== At5g06290 (2-Cys peroxiredoxin BAS1-like, chloroplastic) in Arabidopsis thaliana [Q9C5R8] ==

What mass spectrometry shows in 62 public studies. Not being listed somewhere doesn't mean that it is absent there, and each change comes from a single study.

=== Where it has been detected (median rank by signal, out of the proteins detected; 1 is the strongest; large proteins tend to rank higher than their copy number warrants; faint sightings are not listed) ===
  rosette | #70 of 3100 (4 studies, 53 to 300)
  shoot | #140 of 4100 (6 studies, 41 to 800)
  seedling (Arabidopsis thaliana with Actinacidiphila cocklensis) | #120 of 2400 (1 study)
  seedling (Arabidopsis thaliana with Actinacidiphila bryophytorum) | #140 of 2400 (1 study)
  seedling | #260 of 3800 (16 studies, middle half 170 to 440)
  leaf | #280 of 2300 (16 studies, middle half 120 to 470)
  whole plant | #550 of 4600 (5 studies, 190 to 970)
  seed | #570 of 4400 (2 studies, 440 to 700)
  leaf epidermis (Arabidopsis thaliana with Fusarium graminearum) | #730 of 3600 (1 study)
  leaf epidermis | #860 of 3700 (1 study)
  dry seed | #760 of 2800 (1 study)
  cell suspension culture | #1200 of 4800 (1 study)
  cultured cells | #1000 of 3500 (3 studies, 1000 to 1200)
  leaf trichomes | #590 of 940 (1 study)
  root | #1800 of 5700 (4 studies, 1000 to 2500)

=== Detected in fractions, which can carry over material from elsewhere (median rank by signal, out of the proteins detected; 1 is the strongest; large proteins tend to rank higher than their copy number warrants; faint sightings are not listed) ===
  leaf apoplast, apoplastic fluid | #160 of 1800 (1 study)
  seed, monosomes | #320 of 6300 (1 study)
  leaf apoplast, apoplastic fluid (Arabidopsis thaliana with Albugo laibachii) | #270 of 2000 (1 study)
  leaf, soluble fraction | #310 of 2000 (2 studies, 160 to 460)
  rosette, apoplast | #210 of 820 (1 study)
  leaf apoplast, apoplastic fluid (Arabidopsis thaliana with Albugo candida) | #340 of 2000 (1 study)
  cell suspension culture, soluble fraction | #730 of 6000 (1 study)
  shoot, thylakoids | #500 of 2600 (1 study)
  seed, polysomes | #770 of 5300 (1 study)
  leaf, membranes | #760 of 2600 (1 study)
  hypocotyl, cytosol | #850 of 2900 (1 study)

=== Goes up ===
  72 h vs 48 h after imbibition, in seeds of Arabidopsis thaliana Col-0: 20-fold (n=3)
  Cvi-0 vs Col-0, imbibed seeds, monosomal fraction, in seeds of Arabidopsis thaliana accession Cvi-0 vs seeds of Arabidopsis thaliana accession Col-0: 3.1-fold (n=3)
  Cvi-0 vs Col-0, imbibed seeds, polysomal fraction, in seeds of Arabidopsis thaliana accession Cvi-0 vs seeds of Arabidopsis thaliana accession Col-0: 2.6-fold (n=3)
  24 h white light vs 0 h (etiolated), in whole seedlings of Arabidopsis thaliana Col-0 grown 3 days in the dark: 2-fold (n=3)
  48 h white light vs 0 h (etiolated), in whole seedlings of Arabidopsis thaliana Col-0 grown 3 days in the dark: 2.8-fold (n=3)
  72 h white light vs 0 h (etiolated), in whole seedlings of Arabidopsis thaliana Col-0 grown 3 days in the dark: 3.2-fold (n=3)
  96 h white light vs 0 h (etiolated), in whole seedlings of Arabidopsis thaliana Col-0 grown 3 days in the dark: 3.1-fold (n=3)
  light-grown vs dark-grown, in Arabidopsis thaliana cell suspension cultures: 1.5-fold (n=4)

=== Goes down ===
  combined high light and chilling stress (72 h) vs control conditions, in Col-0, in rosette leaves of Arabidopsis thaliana Col-0 plants: 1.6-fold (n=3)
  26 h vs 6 h after imbibition, in seeds of Arabidopsis thaliana Col-0: 9.1-fold (n=3)
  imbibed (48 h) vs after-ripened seeds, monosomal fraction, in seeds of Arabidopsis thaliana accession Cvi-0: 2-fold (n=3)
  bpg2 mutant with heterozygous uS10c deletion vs wild type, in 3-day-old Arabidopsis thaliana seedlings: 1.7-fold (n=3)
  lincomycin vs untreated, in Col-0, in 6-day-old Arabidopsis thaliana Col-0 seedlings: 6.5-fold (n=3)
  lincomycin vs untreated, in gun1-102 mutant, in 6-day-old Arabidopsis thaliana gun1-102 mutant seedlings: 8.7-fold (n=3)
  proUBQ10::sfGFP-MfnG (OMY-producing) vs wild type, in shoots of 14-day-old Arabidopsis thaliana seedlings grown on MS Gelzan plates: 1.5-fold (n=3)